Title: Lipids in oleate-loaded human Huh-7 cells overexpressing wild-type TM6SF2 compared with empty-vector cells (positive mode)

TM6SF2 is an endoplasmic reticulum and Golgi membrane protein needed for loading triglycerides onto very-low-density lipoproteins in the liver; its common E167K variant reduces its function and is associated with fatty liver disease. Human Huh-7 hepatoma cells stably overexpressing wild-type TM6SF2 were compared with cells carrying an empty vector. Both were grown in delipidated serum and loaded with albumin-bound oleic acid for a day before positive-mode LC-MS lipidomics.

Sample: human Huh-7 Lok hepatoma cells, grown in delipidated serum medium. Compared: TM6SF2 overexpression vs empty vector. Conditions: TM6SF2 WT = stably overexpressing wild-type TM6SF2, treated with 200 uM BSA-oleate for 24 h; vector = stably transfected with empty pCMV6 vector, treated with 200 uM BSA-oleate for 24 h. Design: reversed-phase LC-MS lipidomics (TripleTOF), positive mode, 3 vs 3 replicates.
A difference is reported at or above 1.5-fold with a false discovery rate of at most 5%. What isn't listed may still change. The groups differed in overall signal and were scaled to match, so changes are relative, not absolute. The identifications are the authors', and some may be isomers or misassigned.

Of 238 compounds compared, 5 were higher and 4 lower in “TM6SF2 WT” than in “vector”.

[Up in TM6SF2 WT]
{"Compound": "DG 33:2", "Fold": "1.8×"}
{"Compound": "DG 42:5", "Fold": "1.7×"}
{"Compound": "DG 33:1", "Fold": "1.6×"}
{"Compound": "DG 34:4", "Fold": "1.6×"}
{"Compound": "TG 60:6", "Fold": "1.5×"}

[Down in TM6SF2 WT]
{"Metabolite": "PE P-32:0", "Fold": "2.1×"}
{"Metabolite": "PE P-36:0", "Fold": "2.1×"}
{"Metabolite": "LPC 18:0", "Fold": "1.7×"}
{"Metabolite": "SM 30:0", "Fold": "1.6×"}

Few lipids pass the test, and the changes are at most about twofold. Several minor diacylglycerols and TG 60:6 are higher, while two ether-linked ethanolamine phospholipids (PE P-32:0, PE P-36:0), LPC 18:0 and SM 30:0 are lower. Each line is a separately derived stable population, and the three replicates are dishes of that one line, so differences may partly reflect the lines rather than TM6SF2 itself.